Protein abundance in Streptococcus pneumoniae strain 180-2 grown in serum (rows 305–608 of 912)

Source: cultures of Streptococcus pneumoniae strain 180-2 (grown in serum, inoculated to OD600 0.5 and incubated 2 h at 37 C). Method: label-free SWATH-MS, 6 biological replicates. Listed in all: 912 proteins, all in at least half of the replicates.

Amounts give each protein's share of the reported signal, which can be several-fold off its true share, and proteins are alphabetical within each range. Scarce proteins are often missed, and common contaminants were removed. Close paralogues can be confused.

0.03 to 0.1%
amiF (Oligopeptide transport ATP-binding protein AmiF); cap3C (UTP--glucose-1-phosphate uridylyltransferase); fabH (Beta-ketoacyl-[acyl-carrier-protein] synthase III); licC (Choline-phosphate cytidylyltransferase); prfC (Peptide chain release factor 3); psaA (Manganese ABC transporter substrate-binding lipoprotein PsaA); pyrH (Uridylate kinase); WP_000011000.1 (DEAD/DEAH box helicase); WP_000018169.1 (DNA mismatch repair protein HexB); WP_000023531.1 (sugar-phosphatase); WP_000029039.1 (SAM-dependent DNA methyltransferase); WP_000029867.1 (cysteine synthase A); WP_000030213.1 (alkaline shock response membrane anchor protein AmaP); WP_000032273.1 (transcription termination/antitermination protein NusA); WP_000032474.1 (cation-translocating P-type ATPase); WP_000033830.1 (CBS domain-containing protein); WP_000046030.1 (nucleotide exchange factor GrpE).
WP_000048090.1 (UDP-N-acetylmuramate--L-alanine ligase); WP_000058033.1 (ammonia-dependent NAD(+) synthetase); WP_000068664.1 (30S ribosomal protein S18); WP_000071418.1 (PolC-type DNA polymerase III); WP_000085022.1 (ribulose-phosphate 3-epimerase); WP_000103700.1 (peptide ABC transporter permease); WP_000105232.1 (CTP synthase); WP_000105360.1 (thiamine pyrophosphate-dependent dehydrogenase E1 component subunit alpha); WP_000106346.1 (ATP-dependent Clp protease ATP-binding subunit ClpX); WP_000108202.1 (5-methyltetrahydropteroyltriglutamate--homocysteine S-methyltransferase); WP_000121619.1 (4-hydroxy-tetrahydrodipicolinate synthase); WP_000136833.1 (SPFH domain-containing protein); WP_000138517.1 (pyridoxal 5'-phosphate synthase lyase subunit PdxS); WP_000140944.1 (amino acid ABC transporter ATP-binding protein); WP_000161395.1 (DegV family protein); WP_000163033.1 (RNase adapter RapZ); WP_000164302.1 (ROK family protein).
WP_000165445.1 (tryptophan--tRNA ligase); WP_000177003.1 (UDP-glucose--hexose-1-phosphate uridylyltransferase); WP_000177159.1 (threonine synthase); WP_000182558.1 (phosphoribosylformylglycinamidine cyclo-ligase); WP_000185282.1 (PTS mannose/fructose/sorbose transporter family subunit IID); WP_000196580.1 (beta-galactosidase); WP_000201299.1 (ribosome biogenesis GTPase YlqF); WP_000219014.1 (branched-chain amino acid aminotransferase); WP_000219827.1 (LemA family protein); WP_000219939.1 (DegV family protein); WP_000220633.1 (amidophosphoribosyltransferase); WP_000229085.1 (DEAD/DEAH box helicase); WP_000229763.1 (LLM class flavin-dependent oxidoreductase); WP_000230399.1 (O-methyltransferase); WP_000239282.1 (LytR family transcriptional regulator); WP_000241719.1 (Gfo/Idh/MocA family oxidoreductase); WP_000248305.1 (glycyl radical protein).
WP_000257841.1 (acyl carrier protein); WP_000260014.1 (protein jag); WP_000268677.1 (CBS domain-containing protein); WP_000280910.1 (chromosome segregation protein SMC); WP_000283076.1 (type I pullulanase); WP_000285727.1 (transcription antiterminator); WP_000287927.1 (glycosyltransferase); WP_000301212.1 (F0F1 ATP synthase subunit gamma); WP_000348123.1 (aquaporin family protein); WP_000354336.1 (ribonuclease Z); WP_000358034.1 (UDP-N-acetylglucosamine 1-carboxyvinyltransferase); WP_000359141.1 (RNA-binding transcriptional accessory protein); WP_000361406.1 (aminopeptidase P family protein); WP_000366707.1 (polyamine aminopropyltransferase); WP_000370238.1 (1,4-alpha-glucan branching protein GlgB); WP_000380915.1 (GTP cyclohydrolase I FolE); WP_000400059.1 (enoyl-CoA hydratase).
WP_000401770.1 (bifunctional oligoribonuclease/PAP phosphatase NrnA); WP_000404940.1 (ribonuclease Y); WP_000417148.1 (YSIRK-type signal peptide-containing protein); WP_000422599.1 (YihA family ribosome biogenesis GTP-binding protein); WP_000429299.1 (ribose-5-phosphate isomerase RpiA); WP_000432765.1 (alpha-mannosidase); WP_000435550.1 (oligoendopeptidase F); WP_000440801.1 (30S ribosomal protein S17); WP_000453139.1 (Cof-type HAD-IIB family hydrolase); WP_000461498.1 (hypothetical protein); WP_000466297.1 (translation initiation factor IF-3); WP_000472976.1 (LPXTG cell wall anchor domain-containing protein); WP_000507059.1 (IreB family regulatory phosphoprotein); WP_000510803.1 (phage portal protein); WP_000522313.1 (signal recognition particle-docking protein FtsY); WP_000532876.1 (YebC/PmpR family DNA-binding transcriptional regulator); WP_000542477.1 (aspartate-semialdehyde dehydrogenase).
WP_000551002.1 (anaerobic ribonucleoside-triphosphate reductase); WP_000558554.1 (ATP synthase F0 subunit B); WP_000571038.1 (ABC transporter ATP-binding protein); WP_000578286.1 (DUF4479 domain-containing protein); WP_000581155.1 (DNA polymerase III subunit beta); WP_000584876.1 (ABC transporter ATP-binding protein); WP_000590985.1 (amino acid ABC transporter ATP-binding protein); WP_000591096.1 (cysteine--tRNA ligase); WP_000595757.1 (hypothetical protein); WP_000608354.1 (threonine--tRNA ligase); WP_000613477.1 (ATP-dependent Clp protease proteolytic subunit); WP_000616999.1 (PTS mannose/fructose/sorbose/N-acetylgalactosamine transporter subunit IIC); WP_000619143.1 (metal ABC transporter ATP-binding protein); WP_000627748.1 (SAM-dependent DNA methyltransferase); WP_000632719.1 (tRNA uridine-5-carboxymethylaminomethyl(34) synthesis GTPase MnmE); WP_000638502.1 (2-C-methyl-D-erythritol 4-phosphate cytidylyltransferase); WP_000639664.1 (cysteine desulfurase).
WP_000649422.1 (galactose mutarotase); WP_000660615.1 (chromosomal replication initiator protein DnaA); WP_000673687.1 (NAD(P)H-dependent oxidoreductase); WP_000688759.1 (alpha-xylosidase); WP_000694508.1 (MetQ/NlpA family ABC transporter substrate-binding protein); WP_000699369.1 (pyroglutamyl-peptidase I); WP_000701464.1 (PTS fructose transporter subunit IIC); WP_000702164.1 (3-dehydroquinate synthase); WP_000703180.1 (HD domain-containing protein); WP_000726140.1 (ABC transporter substrate-binding protein); WP_000744519.1 (zinc-binding lipoprotein AdcAII); WP_000747287.1 (4-alpha-glucanotransferase); WP_000757369.1 (TlpA family protein disulfide reductase); WP_000759184.1 (amino acid ABC transporter substrate-binding protein); WP_000759902.1 (ABC transporter permease); WP_000766087.1 (50S ribosomal protein L15); WP_000767195.1 (DUF1827 family protein).
WP_000767754.1 (type I 3-dehydroquinate dehydratase); WP_000770408.1 (xanthine phosphoribosyltransferase); WP_000772209.1 (phosphoribosylamine--glycine ligase); WP_000773673.1 (deoxyribose-phosphate aldolase); WP_000777799.1 (pyridoxal phosphate-dependent aminotransferase); WP_000814650.1 (D-alanine--D-alanine ligase); WP_000818203.1 (peptide-methionine (R)-S-oxide reductase); WP_000818760.1 (transcription elongation factor GreA); WP_000822864.1 (hypothetical protein); WP_000849617.1 (ribonucleotide reductase assembly protein NrdI); WP_000850562.1 (DEAD/DEAH box helicase); WP_000856521.1 (diaminopimelate decarboxylase); WP_000863509.1 (cysteine desulfurase); WP_000864061.1 (3-deoxy-7-phosphoheptulonate synthase); WP_000864220.1 (50S ribosomal protein L9); WP_000866723.1 (response regulator transcription factor); WP_000875205.1 (hypothetical protein).
WP_000875461.1 (TIGR01457 family HAD-type hydrolase); WP_000885107.1 (N-acetyldiaminopimelate deacetylase); WP_000900660.1 (RIP metalloprotease RseP); WP_000915924.1 (NAD(P)H-dependent oxidoreductase); WP_000929853.1 (ABC transporter ATP-binding protein); WP_000940733.1 (GTP-sensing pleiotropic transcriptional regulator CodY); WP_000974066.1 (PTS glucose transporter subunit IIABC); WP_000979235.1 (DNA-directed RNA polymerase subunit omega); WP_000981526.1 (YbaB/EbfC family nucleoid-associated protein); WP_000998529.1 (hydroxymethylglutaryl-CoA synthase); WP_001002623.1 (DUF2130 domain-containing protein); WP_001028796.1 (peptide chain release factor 1); WP_001030031.1 (rhodanese-related sulfurtransferase); WP_001032501.1 (YSIRK-type signal peptide-containing protein); WP_001034415.1 (arginine repressor); WP_001037342.1 (PTS lactose transporter subunit IIBC); WP_001051780.1 (DUF3042 family protein).
WP_001052243.1 (acetyl-CoA carboxylase biotin carboxyl carrier protein); WP_001063431.1 (ATP-dependent Clp protease ATP-binding subunit); WP_001085703.1 (30S ribosomal protein S14); WP_001096313.1 (amino acid ABC transporter ATP-binding protein); WP_001105899.1 (ribosome maturation factor RimM); WP_001118962.1 (metallophosphoesterase); WP_001123803.1 (bifunctional (p)ppGpp synthetase/guanosine-3',5'-bis(diphosphate) 3'-pyrophosphohydrolase); WP_001140412.1 (RidA family protein); WP_001142332.1 (30S ribosomal protein S12); WP_001152868.1 (excinuclease ABC subunit UvrA); WP_001196049.1 (hypothetical protein); WP_001216830.1 (16S rRNA (adenine(1518)-N(6)/adenine(1519)-N(6))-dimethyltransferase RsmA); WP_001217828.1 (glycerol dehydrogenase); WP_001227083.1 (UDP-N-acetylglucosamine 1-carboxyvinyltransferase); WP_001269864.1 (chorismate synthase); WP_001278301.1 (HIT family protein); WP_001279126.1 (ABC transporter ATP-binding protein).
WP_001283813.1 (ribose-phosphate diphosphokinase); WP_001293820.1 (aspartate carbamoyltransferase catalytic subunit); WP_001294282.1 (mannose-6-phosphate isomerase, class I); WP_001808836.1 (50S ribosomal protein L36); WP_001810470.1 (3-phosphoshikimate 1-carboxyvinyltransferase); WP_001838415.1 (phenylalanine--tRNA ligase subunit alpha); WP_001843991.1 (phosphoribosylaminoimidazolesuccinocarboxamide synthase); WP_014678358.1 (HPr kinase/phosphorylase); WP_050134921.1 (TRZ/ATZ family protein); WP_073177482.1 (tRNA dihydrouridine synthase DusB); WP_074017567.1 (histidine phosphatase family protein); WP_074017664.1 (DivIVA domain-containing protein); WP_078131892.1 (Gfo/Idh/MocA family oxidoreductase); WP_127821343.1 (fibronectin-binding SSURE repeat adhesin PavB); WP_127821575.1 (nucleoid-associated protein).

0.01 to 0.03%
gatC (Aspartyl/glutamyl-tRNA(Asn/Gln) amidotransferase subunit C); macP (Penicillin-binding protein 2a activator MacP); pyrE (Orotate phosphoribosyltransferase); rsmH (Ribosomal RNA small subunit methyltransferase H); WP_000021242.1 (DUF536 domain-containing protein); WP_000027899.1 (4-hydroxy-tetrahydrodipicolinate reductase); WP_000032358.1 (polyisoprenyl-teichoic acid--peptidoglycan teichoic acid transferase Psr); WP_000037113.1 (DUF2969 domain-containing protein); WP_000066737.1 (D-alanine--poly(phosphoribitol) ligase subunit 1); WP_000079154.1 (universal stress protein); WP_000099028.1 (5-(carboxyamino)imidazole ribonucleotide synthase); WP_000122591.1 (DNA polymerase III subunit epsilon); WP_000129715.1 (cystathionine beta-lyase); WP_000133335.1 (serine/threonine protein phosphatase); WP_000162354.1 (Cof-type HAD-IIB family hydrolase); WP_000163932.1 (aminoacyl-tRNA hydrolase); WP_000171215.1 (alpha,alpha-phosphotrehalase); WP_000182417.1 (nucleoside-triphosphate diphosphatase); WP_000212522.1 (LacI family DNA-binding transcriptional regulator); WP_000222980.1 (ROK family protein); WP_000232209.1 (3-deoxy-7-phosphoheptulonate synthase); WP_000238266.1 (GntR family transcriptional regulator); WP_000239146.1 (histone-lysine N-methyltransferase); WP_000258091.1 (transcription-repair coupling factor); WP_000268761.1 (30S ribosomal protein S16); WP_000331493.1 (50S ribosomal protein L17); WP_000350505.1 (N-acetylmuramoyl-L-alanine amidase family protein); WP_000357847.1 (Hsp33 family molecular chaperone HslO); WP_000358228.1 (DNA replication initiation control protein YabA); WP_000359282.1 (NCS2 family permease).
WP_000360333.1 (MurR/RpiR family transcriptional regulator); WP_000368611.1 (branched chain amino acid aminotransferase); WP_000382324.1 (single-stranded-DNA-specific exonuclease RecJ); WP_000386347.1 (MarR family transcriptional regulator); WP_000386623.1 (PTS beta-glucoside transporter subunit IIBCA); WP_000391212.1 (ribosome biogenesis GTPase YqeH); WP_000411764.1 (acetolactate synthase large subunit); WP_000438289.1 (nucleoside-diphosphate kinase); WP_000446526.1 (primosomal protein DnaI); WP_000451160.1 (50S ribosomal protein L11 methyltransferase); WP_000455303.1 (glycoside hydrolase family 32 protein); WP_000510591.1 (Asp23/Gls24 family envelope stress response protein); WP_000517372.1 (YtxH domain-containing protein); WP_000565531.1 (ABC transporter ATP-binding protein); WP_000571415.1 (ABC transporter ATP-binding protein); WP_000587444.1 (bifunctional riboflavin kinase/FAD synthetase); WP_000588707.1 (transketolase); WP_000603788.1 (transketolase); WP_000609607.1 (single-stranded DNA-binding protein); WP_000625536.1 (ABC transporter permease); WP_000640789.1 (1-phosphofructokinase); WP_000654920.1 (ribonuclease R); WP_000656538.1 (ABC transporter ATP-binding protein); WP_000658183.1 (phosphate starvation-inducible protein PhoH); WP_000659547.1 (MerR family transcriptional regulator); WP_000677518.1 (ABC transporter ATP-binding protein); WP_000717457.1 (phosphate acyltransferase PlsX); WP_000724073.1 (zinc ABC transporter substrate-binding lipoprotein AdcA); WP_000724266.1 (bacteriocin-associated integral membrane family protein); WP_000727017.1 (CHAP domain-containing protein).
WP_000742290.1 (YbbR-like domain-containing protein); WP_000743630.1 (DUF1846 domain-containing protein); WP_000746338.1 (phosphate ABC transporter substrate-binding protein PstS); WP_000754546.1 (ABC transporter substrate-binding protein); WP_000763443.1 (Cof-type HAD-IIB family hydrolase); WP_000775047.1 (guanylate kinase); WP_000777760.1 (hypothetical protein); WP_000778706.1 (UDP-N-acetylmuramoyl-tripeptide--D-alanyl-D-alanine ligase); WP_000801941.1 (16S rRNA (guanine(527)-N(7))-methyltransferase RsmG); WP_000805600.1 (5-(carboxyamino)imidazole ribonucleotide mutase); WP_000808448.1 (membrane protein); WP_000833744.1 (Zn-dependent alcohol dehydrogenase); WP_000849383.1 ((d)CMP kinase); WP_000852486.1 (replicative DNA helicase); WP_000855734.1 (23S rRNA (guanosine(2251)-2'-O)-methyltransferase RlmB); WP_000865733.1 (tRNA (adenosine(37)-N6)-threonylcarbamoyltransferase complex dimerization subunit type 1 TsaB); WP_000891767.1 (amino acid ABC transporter ATP-binding protein); WP_000895292.1 (ABC transporter ATP-binding protein); WP_000908154.1 (multidrug efflux ABC transporter subunit PatA); WP_000912474.1 (PTS sugar transporter subunit IIB); WP_000917304.1 (co-chaperone GroES); WP_000919881.1 (D-alanyl-lipoteichoic acid biosynthesis protein DltD); WP_000931162.1 (GMP reductase); WP_000969449.1 (agmatine deiminase); WP_001015773.1 (metallophosphoesterase); WP_001035034.1 (endonuclease MutS2); WP_001042603.1 (NAD-dependent DNA ligase LigA); WP_001042995.1 (arginine repressor); WP_001091113.1 (hypothetical protein); WP_001096289.1 (DEAD/DEAH box helicase).
WP_001102214.1 (proteinase); WP_001134538.1 (DegT/DnrJ/EryC1/StrS aminotransferase family protein); WP_001180974.1 (penicillin-binding protein); WP_001199652.1 (phosphorylcholine transferase LicD); WP_001200080.1 (tRNA 4-thiouridine(8) synthase ThiI); WP_001202952.1 (pyrimidine-nucleoside phosphorylase); WP_001211273.1 (CtsR family transcriptional regulator); WP_001227289.1 (transporter substrate-binding domain-containing protein); WP_001227738.1 (DUF1002 domain-containing protein); WP_001229512.1 (peptidoglycan bridge formation alanyltransferase MurN); WP_001231235.1 (glycosyl hydrolase 25 family protein); WP_001231246.1 (hypothetical protein); WP_001240822.1 (ATP-binding cassette domain-containing protein); WP_001265622.1 (50S ribosomal protein L33); WP_001274000.1 (30S ribosomal protein S20); WP_001278167.1 (hypothetical protein); WP_001808399.1 (DUF1149 family protein); WP_001808830.1 (Holliday junction resolvase RuvX); WP_001809267.1 (DNA polymerase I); WP_001809310.1 (pur operon repressor); WP_001840894.1 (DNA topoisomerase IV subunit A); WP_001844476.1 (LacI family DNA-binding transcriptional regulator); WP_001844786.1 (bifunctional methylenetetrahydrofolate dehydrogenase/methenyltetrahydrofolate cyclohydrolase); WP_015511312.1 (peptide chain release factor 2); WP_042672207.1 (peptidoglycan GlcNAc deacetylase); WP_074017609.1 (dihydropteroate synthase); WP_074186894.1 (glutamate 5-kinase); WP_074186941.1 (PTS trehalose transporter subunit IIBC); WP_099975369.1 (PTS sugar transporter subunit IIA).